purF (Amidophosphoribosyltransferase) in Staphylococcus aureus

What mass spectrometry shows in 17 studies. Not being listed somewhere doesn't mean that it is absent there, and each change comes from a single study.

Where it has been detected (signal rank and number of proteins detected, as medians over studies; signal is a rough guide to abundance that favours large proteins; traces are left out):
- cultured cells: #580 of 1400 (14 studies, middle half 270 to 820)

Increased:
- A549 cell infection environment vs TSB medium — ciprofloxacin-resistant Staphylococcus aureus (strain NCTC 8325 background) — 47x (n=3)
- A549 cell infection environment vs TSB medium — ciprofloxacin-sensitive Staphylococcus aureus (strain NCTC 8325 background) — 14x (n=3)
- monensin-resistant mutant 1 vs susceptible parent strain — Staphylococcus aureus USA300 JE2 strains grown in Mueller-Hinton broth — 5x (n=2)
- monensin-resistant mutant 2 vs susceptible parent strain — Staphylococcus aureus USA300 JE2 strains grown in Mueller-Hinton broth — 2.5x (n=2)
- monensin-resistant mutant 3 vs susceptible parent strain — Staphylococcus aureus USA300 JE2 strains grown in Mueller-Hinton broth — 2.4x (n=2)
- monensin-resistant mutant 4 vs susceptible parent strain — Staphylococcus aureus USA300 JE2 strains grown in Mueller-Hinton broth — 2.5x (n=2)
- 6 h vs 3 h of growth — secreted proteins from Staphylococcus aureus USA300 LAC cultures grown in TSB — 2.4x (n=4)
- growth on bovine serum vs growth on BHI — Staphylococcus aureus JE2 (MRSA) cultures grown on agar — 35x (n=5)

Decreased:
- pooled human serum (2 h) vs RPMI 1640 medium (2 h) — Staphylococcus aureus strain BPH2760 cultured cells — 2.3x (n=6)
- pooled human serum (2 h) vs RPMI 1640 medium (2 h) — Staphylococcus aureus strain BPH2819 cultured cells — 8.5x (n=6)
- ciprofloxacin-resistant vs ciprofloxacin-sensitive strain, both in TSB medium — ciprofloxacin-resistant Staphylococcus aureus (strain NCTC 8325 background) vs ciprofloxacin-sensitive Staphylococcus aureus (strain NCTC 8325 background) — 1.7x (n=3)
- 3.13 µM I16 vs DMSO, exponential phase — Staphylococcus aureus NCTC 8325 cultures in exponential growth phase — 2x (n=3)
- 3.13 µM I16 vs DMSO, stationary phase — Staphylococcus aureus NCTC 8325 cultures in stationary growth phase — 2.1x (n=3)
- 500 µM 2,2-dipyridyl (6 h) vs untreated — Staphylococcus aureus USA300 LAC wild-type cells grown in TSB — 4x (n=3)
- growth in milk vs growth on bovine serum — Staphylococcus aureus JE2 (MRSA) cultures grown on agar — 24x (n=5)